== Oxaloacetate tautomerase YisK (yisK) in Bacillus subtilis ==

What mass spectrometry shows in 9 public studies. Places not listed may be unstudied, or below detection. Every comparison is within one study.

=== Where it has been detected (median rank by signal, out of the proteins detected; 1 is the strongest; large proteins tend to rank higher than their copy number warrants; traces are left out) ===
* spores — rank 380 of 1300 (1 study)
* pellicle biofilm — rank 620 of 2500 (1 study)
* spores and germinating cells — rank 620 of 1500 (1 study)
* cultured cells — rank 760 of 1700 (5 studies, 440 to 1400)

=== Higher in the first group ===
* Bacillus subtilis PY79 wild-type cells; 3% ethanol (60 min) vs untreated: 63× (n=3)
* Bacillus subtilis PY79 cells with clean deletion of rsbRA-rsbS and all other stressosome components; 3% ethanol (60 min) vs untreated, in stressosome deletion strain: 7.8× (n=3)
* Bacillus subtilis PY79 cells with stop codons in rsbRA and rsbS and deletion of other stressosome components; 3% ethanol (60 min) vs untreated, in rsbRA/rsbS stop-codon strain: 8.7× (n=3)
* Bacillus subtilis PY79 cells with clean deletion of rsbRA-rsbS and all other stressosome components vs Bacillus subtilis PY79 wild-type cells; stressosome component deletion vs wild type, untreated: 5× (n=3)
* Bacillus subtilis PY79 cells with stop codons in rsbRA and rsbS and deletion of other stressosome components vs Bacillus subtilis PY79 wild-type cells; rsbRA and rsbS stop codons with other stressosome component deletions vs wild type, untreated: 5.1× (n=3)
* Bacillus subtilis 168 cells grown in LB; transition phase vs late exponential phase, wild type: 2.4× (n=4)
* Bacillus subtilis 168 cells grown in LB; transition phase vs late exponential phase, (p)ppGpp0 mutant: 1.5× (n=4)
* pellicle biofilm of Bacillus subtilis NCIB 3610; 32 h vs 8 h of biofilm growth: 1.6× (n=3)

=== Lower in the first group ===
* Bacillus subtilis cultures grown in LB medium at 37 °C; ymcA deletion vs wild type, 60 min after shift to 54 °C: 2.7× (n=3)